**SH3 and multiple ankyrin repeat domains protein 3 (SHANK3), Macaca mulatta**

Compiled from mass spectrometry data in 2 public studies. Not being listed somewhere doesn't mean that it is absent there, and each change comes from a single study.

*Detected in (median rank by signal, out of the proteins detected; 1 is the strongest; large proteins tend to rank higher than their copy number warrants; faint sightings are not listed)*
* superior temporal gyrus | no. 1200 of 6000 (1 study)
* frontal pole | no. 1400 of 6000 (1 study)
* supramarginal gyrus | no. 1500 of 6200 (1 study)
* hippocampus | no. 1500 of 5800 (1 study)

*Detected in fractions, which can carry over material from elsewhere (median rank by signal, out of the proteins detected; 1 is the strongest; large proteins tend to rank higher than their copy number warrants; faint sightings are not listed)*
* prefrontal cortex, heat-stable fraction | no. 310 of 1200 (1 study)